== High-affinity iron permease (FTR1), Candida albicans [A0A1D8PFV0] ==

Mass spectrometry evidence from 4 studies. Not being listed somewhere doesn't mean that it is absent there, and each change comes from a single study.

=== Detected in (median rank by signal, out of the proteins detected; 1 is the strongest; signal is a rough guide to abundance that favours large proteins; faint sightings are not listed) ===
bone marrow-derived macrophages (Mus musculus with Candida albicans)	#1700 of 9300 (1 study)
cultured cells	#1200 of 3600 (3 studies, 1100 to 2500)

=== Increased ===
Lee medium vs YNB minimal medium [Candida albicans SC5314 cells]: 2.4× (n=4)
60 min copper stress vs before copper, wild type [Candida albicans cells]: 2.2× (n=2)

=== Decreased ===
Spider medium vs YNB minimal medium [Candida albicans SC5314 cells]: 3.4× (n=4)
gid4 deletion vs wild type, 60 min copper stress [Candida albicans cells]: 1.9× (n=2)